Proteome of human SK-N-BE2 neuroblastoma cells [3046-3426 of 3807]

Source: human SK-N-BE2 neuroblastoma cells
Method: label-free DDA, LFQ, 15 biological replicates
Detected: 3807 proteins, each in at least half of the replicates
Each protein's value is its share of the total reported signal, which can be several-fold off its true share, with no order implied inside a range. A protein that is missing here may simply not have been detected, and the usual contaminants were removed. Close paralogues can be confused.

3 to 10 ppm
ABI1 – Abl interactor 1
ACADSB – Short/branched chain specific acyl-CoA dehydrogenase, mitochondrial
ACO1 – Cytoplasmic aconitate hydratase
ACP2 – Lysosomal acid phosphatase
ACYP1 – Acylphosphatase-1
ADPRS – ADP-ribosylhydrolase ARH3
AFAP1 – Actin filament-associated protein 1
AGAP1 – Arf-GAP with GTPase, ANK repeat and PH domain-containing protein 1
AKAP13 – A-kinase anchor protein 13
AKAP9 – A-kinase anchor protein 9
AKT3 – RAC-gamma serine/threonine-protein kinase
ALDH5A1 – Succinate-semialdehyde dehydrogenase, mitochondrial
ANKFY1 – Rabankyrin-5
ANKRD44 – Serine/threonine-protein phosphatase 6 regulatory ankyrin repeat subunit B
ANLN – Anillin
AP1S1 – AP-1 complex subunit sigma-1A
AP1S2 – AP-1 complex subunit sigma-2
AP2A1 – AP-2 complex subunit alpha-1
APOO – MICOS complex subunit MIC26
APTX – Aprataxin
ARAP1 – Arf-GAP with Rho-GAP domain, ANK repeat and PH domain-containing protein 1
ARHGAP17 – Rho GTPase-activating protein 17
ARIH1 – E3 ubiquitin-protein ligase ARIH1
ARMT1 – Damage-control phosphatase ARMT1
ARPC1B – Actin-related protein 2/3 complex subunit 1B
ASAH1 – Acid ceramidase
ASF1A – Histone chaperone ASF1A
ATCAY – Caytaxin
ATE1 – Arginyl-tRNA--protein transferase 1
ATP2C1 – Calcium-transporting ATPase type 2C member 1
ATP6AP1 – V-type proton ATPase subunit S1
ATP6V1F – V-type proton ATPase subunit F
ATXN2 – Ataxin-2
BIN1 – Myc box-dependent-interacting protein 1
BIRC6 – Dual E2 ubiquitin-conjugating enzyme/E3 ubiquitin-protein ligase BIRC6
BLM – RecQ-like DNA helicase BLM
BLOC1S2 – Biogenesis of lysosome-related organelles complex 1 subunit 2
BOD1L1 – Biorientation of chromosomes in cell division protein 1-like 1
BOLA1 – BolA-like protein 1
BRK1 – Protein BRICK1
BTAF1 – TATA-binding protein-associated factor 172
C11orf68 – UPF0696 protein C11orf68
C1orf174 – UPF0688 protein C1orf174
C9orf78 – Splicing factor C9orf78
CACTIN – Splicing factor Cactin
CAMK1D/CAMK1 – Calcium/calmodulin-dependent protein kinase type 1D
CC2D1A – Coiled-coil and C2 domain-containing protein 1A
CCDC88A – Girdin
CDC26 – Anaphase-promoting complex subunit CDC26
CDK2 – Cyclin-dependent kinase 2
CDK9 – Cyclin-dependent kinase 9
CELF3/CELF6 – CUGBP Elav-like family member 3
CETN3 – Centrin-3
CHD7 – Chromodomain-helicase-DNA-binding protein 7
CHMP1A – Charged multivesicular body protein 1a
CHMP2A – Charged multivesicular body protein 2a
CKAP2 – Cytoskeleton-associated protein 2
CLASP2 – CLIP-associating protein 2
CLCN3/CLCN4/CLCN5 – H(+)/Cl(-) exchange transporter 3
CLK3 – Dual specificity protein kinase CLK3
COL6A1 – Collagen alpha-1(VI) chain
COLEC11 – Collectin-11
COMMD2 – COMM domain-containing protein 2
COMMD9 – COMM domain-containing protein 9
COQ9 – Ubiquinone biosynthesis protein COQ9, mitochondrial
COTL1 – Coactosin-like protein
COX20 – Cytochrome c oxidase assembly protein COX20, mitochondrial
CPD – Carboxypeptidase D
CPE – Carboxypeptidase E
CPLX1 – Complexin-1
CPLX3 – Complexin-3
CPOX – Oxygen-dependent coproporphyrinogen-III oxidase, mitochondrial
CREBBP – CREB-binding protein
CRTAP – Cartilage-associated protein
CSRP1 – Cysteine and glycine-rich protein 1
CSRP2 – Cysteine and glycine-rich protein 2
CSTF2T – Cleavage stimulation factor subunit 2 tau variant
CWC27 – Spliceosome-associated protein CWC27 homolog
CYB5A – Cytochrome b5
CYB5R1 – NADH-cytochrome b5 reductase 1
DCTN6 – Dynactin subunit 6
DDI2 – Protein DDI1 homolog 2
DDX51 – ATP-dependent RNA helicase DDX51
DDX55 – ATP-dependent RNA helicase DDX55
DEGS1 – Sphingolipid delta(4)-desaturase DES1
DNAAF5 – Dynein axonemal assembly factor 5
DNAJC17 – DnaJ homolog subfamily C member 17
DNPH1 – 5-hydroxymethyl-dUMP N-hydrolase
DOCK10 – Dedicator of cytokinesis protein 10
DPH2 – 2-(3-amino-3-carboxypropyl)histidine synthase subunit 2
DRAP1 – Dr1-associated corepressor
DUS3L – tRNA-dihydrouridine(47) synthase [NAD(P)(+)]-like
EARS2 – Nondiscriminating glutamyl-tRNA synthetase EARS2, mitochondrial
ECI2 – Enoyl-CoA delta isomerase 2
EDC3 – Enhancer of mRNA-decapping protein 3
EEA1 – Early endosome antigen 1
EGLN1 – Egl nine homolog 1
EP400 – E1A-binding protein p400
EPB41L1 – Band 4.1-like protein 1
ERCC3 – General transcription and DNA repair factor IIH helicase/translocase subunit XPB
ERI1 – 3'-5' exoribonuclease 1
ESCO2 – N-acetyltransferase ESCO2
ETFDH – Electron transfer flavoprotein-ubiquinone oxidoreductase, mitochondrial
EXD2 – Exonuclease 3'-5' domain-containing protein 2
EXOC5 – Exocyst complex component 5
EXOC7 – Exocyst complex component 7
EXOC8 – Exocyst complex component 8
EYA3 – Protein phosphatase EYA3
FAM91A1 – Protein FAM91A1
FASTKD2 – FAST kinase domain-containing protein 2, mitochondrial
FECH – Ferrochelatase, mitochondrial
FKBP15 – FK506-binding protein 15
FKBP9 – Peptidyl-prolyl cis-trans isomerase FKBP9
FLNC – Filamin-C
FMN1 – Formin-1
FN3K – Fructosamine-3-kinase
FNBP1L – Formin-binding protein 1-like
FNTB – Protein farnesyltransferase subunit beta
FOXK2 – Forkhead box protein K2
FTL – Ferritin light chain
GCLM – Glutamate--cysteine ligase regulatory subunit
GEMIN4 – Gem-associated protein 4
GINS1 – DNA replication complex GINS protein PSF1
GLB1 – Beta-galactosidase
GLIPR2 – Golgi-associated plant pathogenesis-related protein 1
GNAI2 – Guanine nucleotide-binding protein G(i) subunit alpha-2
GOPC – Golgi-associated PDZ and coiled-coil motif-containing protein
GPT2 – Alanine aminotransferase 2
GSE1 – Genetic suppressor element 1
GSK3A – Glycogen synthase kinase-3 alpha
GSS – Glutathione synthetase
GTF2A1 – Transcription initiation factor IIA subunit 1
GUCY1A1 – Guanylate cyclase soluble subunit alpha-1
GYG1 – Glycogenin-1
H2AX – Histone H2AX
HAX1 – HCLS1-associated protein X-1
HDAC9 – Histone deacetylase 9
HDDC2 – 5'-deoxynucleotidase HDDC2
HEATR3 – HEAT repeat-containing protein 3
HIGD1A – HIG1 domain family member 1A, mitochondrial
HMBOX1 – Homeobox-containing protein 1
HSDL1 – Inactive hydroxysteroid dehydrogenase-like protein 1
HSDL2 – Hydroxysteroid dehydrogenase-like protein 2
HSF1 – Heat shock factor protein 1
HSPE1-MOB4 – 10 kDa heat shock protein, mitochondrial
HUS1 – Checkpoint protein HUS1
ICA1 – Islet cell autoantigen 1
IFI16 – Gamma-interferon-inducible protein 16
IGF1R – Insulin-like growth factor 1 receptor
INF2 – Inverted formin-2
INPPL1 – Phosphatidylinositol 3,4,5-trisphosphate 5-phosphatase 2
INSM2 – Insulinoma-associated protein 2
INTS1 – Integrator complex subunit 1
INTS11 – Integrator complex subunit 11
INTS13 – Integrator complex subunit 13
INTS6 – Integrator complex subunit 6
IPO8 – Importin-8
ISOC2 – Isochorismatase domain-containing protein 2
JAGN1 – Protein jagunal homolog 1
KIDINS220 – Kinase D-interacting substrate of 220 kDa
KIFBP – KIF-binding protein
KLHL13 – Kelch-like protein 13
LAMC1 – Laminin subunit gamma-1
LAMTOR2 – Ragulator complex protein LAMTOR2
LCMT1 – Leucine carboxyl methyltransferase 1
LGALSL – Galectin-related protein
LIPA – Lysosomal acid lipase/cholesteryl ester hydrolase
LPIN1 – Phosphatidate phosphatase LPIN1
LRCH2 – Leucine-rich repeat and calponin homology domain-containing protein 2
LSM12 – Protein LSM12
LYPLAL1 – Lysophospholipase-like protein 1
MAB21L2 – Protein mab-21-like 2
MAEA – E3 ubiquitin-protein transferase MAEA
MAGI1 – Membrane-associated guanylate kinase, WW and PDZ domain-containing protein 1
MALSU1 – Mitochondrial assembly of ribosomal large subunit protein 1
MAP4K5 – Mitogen-activated protein kinase kinase kinase kinase 5
MAP7 – Ensconsin
MAPK3 – Mitogen-activated protein kinase 3
MAPK8IP3 – C-Jun-amino-terminal kinase-interacting protein 3
MARK3 – MAP/microtubule affinity-regulating kinase 3
MAZ – Myc-associated zinc finger protein
MED20 – Mediator of RNA polymerase II transcription subunit 20
MEN1 – Menin
MEPCE – 7SK snRNA methylphosphate capping enzyme
METTL16 – RNA N(6)-adenosine-methyltransferase METTL16
MICAL1 – [F-actin]-monooxygenase MICAL1
MICOS13 – MICOS complex subunit MIC13
MLH1 – DNA mismatch repair protein Mlh1
MORF4L2 – Mortality factor 4-like protein 2
MPI – Mannose-6-phosphate isomerase
MRM3 – rRNA methyltransferase 3, mitochondrial
MRPL52 – Large ribosomal subunit protein mL52
MRPL53 – Large ribosomal subunit protein mL53
MRPS12 – Small ribosomal subunit protein uS12m
MRPS18C – Small ribosomal subunit protein bS18m
MRPS21 – Small ribosomal subunit protein bS21m
MRPS33 – Small ribosomal subunit protein mS33
MSH3 – DNA mismatch repair protein Msh3
MTIF2 – Translation initiation factor IF-2, mitochondrial
MTOR – Serine/threonine-protein kinase mTOR
MVD – Diphosphomevalonate decarboxylase
MYO9B – Unconventional myosin-IXb
MYT1 – Myelin transcription factor 1
NAPB – Beta-soluble NSF attachment protein
NBAS – NBAS subunit of NRZ tethering complex
NBN – Nibrin
NCAPG2 – Condensin-2 complex subunit G2
NDUFS6 – NADH dehydrogenase [ubiquinone] iron-sulfur protein 6, mitochondrial
NEMF – Ribosome quality control complex subunit NEMF
NEPRO – Nucleolus and neural progenitor protein
NIPSNAP2 – Protein NipSnap homolog 2
NIT1 – Deaminated glutathione amidase
NKAP – NF-kappa-B-activating protein
NOB1 – RNA-binding protein NOB1
NSMAF – Protein FAN
NT5DC2 – 5'-nucleotidase domain-containing protein 2
NUBP1 – Cytosolic Fe-S cluster assembly factor NUBP1
NUCB2 – Nucleobindin-2
OCRL – Inositol polyphosphate 5-phosphatase OCRL
ORC6 – Origin recognition complex subunit 6
PACS1 – Phosphofurin acidic cluster sorting protein 1
PACSIN3 – Protein kinase C and casein kinase substrate in neurons protein 3
PALM – Paralemmin-1
PANX1 – Pannexin-1
PARP2 – Poly [ADP-ribose] polymerase 2
PBX3 – Pre-B-cell leukemia transcription factor 3
PCCA – Propionyl-CoA carboxylase alpha chain, mitochondrial
PCID2 – PCI domain-containing protein 2
PCIF1 – mRNA (2'-O-methyladenosine-N(6)-)-methyltransferase
PDE12 – 2',5'-phosphodiesterase 12
PDXDC1 – Pyridoxal-dependent decarboxylase domain-containing protein 1
PDXK – Pyridoxal kinase
PIAS1 – E3 SUMO-protein ligase PIAS1
PIK3R4 – Phosphoinositide 3-kinase regulatory subunit 4
PLIN3 – Perilipin-3
PLK1 – Serine/threonine-protein kinase PLK1
PNISR – Arginine/serine-rich protein PNISR
POLA1 – DNA polymerase alpha catalytic subunit
POLD3 – DNA polymerase delta subunit 3
POLR1E – DNA-directed RNA polymerase I subunit RPA49
POLR2K – DNA-directed RNA polymerases I, II, and III subunit RPABC4
POLR3A – DNA-directed RNA polymerase III subunit RPC1
POLR3C – DNA-directed RNA polymerase III subunit RPC3
POP4 – Ribonuclease P protein subunit p29
POU2F1/POU2F2/POU2F3 – POU domain, class 2, transcription factor 1
PPIL2 – RING-type E3 ubiquitin-protein ligase PPIL2
PPIP5K2 – Inositol hexakisphosphate and diphosphoinositol-pentakisphosphate kinase 2
PRC1 – Protein regulator of cytokinesis 1
PRKAA1 – 5'-AMP-activated protein kinase catalytic subunit alpha-1
PRKACB – cAMP-dependent protein kinase catalytic subunit beta
PRORP – Mitochondrial ribonuclease P catalytic subunit
PRRX2/PRRX1 – Paired mesoderm homeobox protein 2
PRSS12 – Neurotrypsin
PRUNE1 – Exopolyphosphatase PRUNE1
PSME4 – Proteasome activator complex subunit 4
PTEN – Phosphatidylinositol 3,4,5-trisphosphate 3-phosphatase and dual-specificity protein phosphatase PTEN
RAB2B – Ras-related protein Rab-2B
RAB4A – Ras-related protein Rab-4A
RAB8B – Ras-related protein Rab-8B
RABGAP1 – Rab GTPase-activating protein 1
RAI1 – Retinoic acid-induced protein 1
RBM33 – RNA-binding protein 33
RBM42 – RNA-binding protein 42
RBM4B – RNA-binding protein 4B
RCOR3 – REST corepressor 3
RFTN1 – Raftlin
RFX1 – MHC class II regulatory factor RFX1
RIC8A – Chaperone Ric-8A
RMND1 – Required for meiotic nuclear division protein 1 homolog
RNASEH2B – Ribonuclease H2 subunit B
ROR2 – Tyrosine-protein kinase transmembrane receptor ROR2
RP9 – Retinitis pigmentosa 9 protein
RPAP3 – RNA polymerase II-associated protein 3
RPL37 – Large ribosomal subunit protein eL37
RPP30 – Ribonuclease P protein subunit p30
RPS4Y1 – Small ribosomal subunit protein eS4, Y isoform 1
RPUSD2 – Pseudouridylate synthase RPUSD2
RSL24D1 – Probable ribosome biogenesis protein RLP24
SAAL1 – Protein SAAL1
SACS – Sacsin
SAP130 – Histone deacetylase complex subunit SAP130
SATB1 – DNA-binding protein SATB1
SCYL2 – SCY1-like protein 2
SDC2 – Syndecan-2
SERF2 – Small EDRK-rich factor 2
SETDB1 – Histone-lysine N-methyltransferase SETDB1
SH3BGRL3 – SH3 domain-binding glutamic acid-rich-like protein 3
SH3GLB2 – Endophilin-B2
SHC1 – SHC-transforming protein 1
SHMT1 – Serine hydroxymethyltransferase, cytosolic
SIRT5 – NAD-dependent protein deacylase sirtuin-5, mitochondrial
SLAIN2 – SLAIN motif-containing protein 2
SLC10A4 – Sodium/bile acid cotransporter 4
SLC38A1 – Sodium-coupled neutral amino acid symporter 1
SLC7A1 – High affinity cationic amino acid transporter 1
SLX9 – Ribosome biogenesis protein SLX9 homolog
SMAD5 – Mothers against decapentaplegic homolog 5
SMC6 – Structural maintenance of chromosomes protein 6
SNAP29 – Synaptosomal-associated protein 29
SNAPIN – SNARE-associated protein Snapin
SNIP1 – Smad nuclear-interacting protein 1
SNRNP27 – U4/U6.U5 small nuclear ribonucleoprotein 27 kDa protein
SNX12 – Sorting nexin-12
SNX17 – Sorting nexin-17
SP1 – Transcription factor Sp1
SPAG7 – Sperm-associated antigen 7
SPAST – Spastin
SPECC1L – Cytospin-A
SPRY4 – Protein sprouty homolog 4
SRFBP1 – Serum response factor-binding protein 1
SRSF12 – Serine/arginine-rich splicing factor 12
SRSF8 – Serine/arginine-rich splicing factor 8
STAT1 – Signal transducer and activator of transcription 1-alpha/beta
STEEP1 – STING ER exit protein
STIM1 – Stromal interaction molecule 1
STOM – Stomatin
STT3B – Dolichyl-diphosphooligosaccharide--protein glycosyltransferase subunit STT3B
STX10 – Syntaxin-10
STX18 – Syntaxin-18
STX5 – Syntaxin-5
SV2A – Synaptic vesicle glycoprotein 2A
SYNJ2BP – Synaptojanin-2-binding protein
TAF5 – Transcription initiation factor TFIID subunit 5
TAOK1 – Serine/threonine-protein kinase TAO1
TARS2 – Threonine--tRNA ligase, mitochondrial
TASOR2 – Protein TASOR 2
TCAF1 – TRPM8 channel-associated factor 1
TCEAL3/TCEAL5/TCEAL6 – Transcription elongation factor A protein-like 3
TCF25 – Ribosome quality control complex subunit TCF25
TIMM8B – Mitochondrial import inner membrane translocase subunit Tim8 B
TIMMDC1 – Complex I assembly factor TIMMDC1, mitochondrial
TLE1 – Transducin-like enhancer protein 1
TLK2 – Serine/threonine-protein kinase tousled-like 2
TMED8 – Protein TMED8
TMEM11 – Transmembrane protein 11, mitochondrial
TMEM165 – Putative divalent cation/proton antiporter TMEM165
TMEM201 – Transmembrane protein 201
TMT1A – Thiol S-methyltransferase TMT1A
TNPO3 – Transportin-3
TOM1 – Target of Myb1 membrane trafficking protein
TPRKB – EKC/KEOPS complex subunit TPRKB
TRABD – TraB domain-containing protein
TRAPPC4 – Trafficking protein particle complex subunit 4
TRIM2 – Tripartite motif-containing protein 2
TRUB1 – Pseudouridylate synthase TRUB1
TSPAN7 – Tetraspanin-7
TST – Thiosulfate sulfurtransferase
TTC27 – Tetratricopeptide repeat protein 27
TTC5 – Tetratricopeptide repeat protein 5
TUBGCP2 – Gamma-tubulin complex component 2
TXLNG – Gamma-taxilin
UBE2E2/UBE2E3 – Ubiquitin-conjugating enzyme E2 E2
UBE2H – Ubiquitin-conjugating enzyme E2 H
UBE3C – Ubiquitin-protein ligase E3C
UNC45A – Protein unc-45 homolog A
UNG – Uracil-DNA glycosylase
UPF3B – Regulator of nonsense transcripts 3B
USP36 – Ubiquitin carboxyl-terminal hydrolase 36
USP8 – Ubiquitin carboxyl-terminal hydrolase 8
VKORC1L1 – Vitamin K epoxide reductase complex subunit 1-like protein 1
VPS16 – Vacuolar protein sorting-associated protein 16 homolog
VPS33A – Vacuolar protein sorting-associated protein 33A
VPS36 – Vacuolar protein-sorting-associated protein 36
WARS2 – Tryptophan--tRNA ligase, mitochondrial
WASHC3 – WASH complex subunit 3
WDR11 – WD repeat-containing protein 11
WDR55 – WD repeat-containing protein 55
WDR70 – WD repeat-containing protein 70
WDR76 – WD repeat-containing protein 76
WIPI2 – WD repeat domain phosphoinositide-interacting protein 2
WRN – Bifunctional 3'-5' exonuclease/ATP-dependent helicase WRN
XRN1 – 5'-3' exoribonuclease 1
YJU2 – Splicing factor YJU2
ZCCHC3 – Zinc finger CCHC domain-containing protein 3
ZEB1 – Zinc finger E-box-binding homeobox 1
ZFP91 – E3 ubiquitin-protein ligase ZFP91
ZHX1 – Zinc fingers and homeoboxes protein 1
ZMAT2 – Zinc finger matrin-type protein 2
ZNF318 – Zinc finger protein 318
ZNG1A/ZNG1B/ZNG1E/… – Zinc-regulated GTPase metalloprotein activator 1A
ZWILCH – Protein zwilch homolog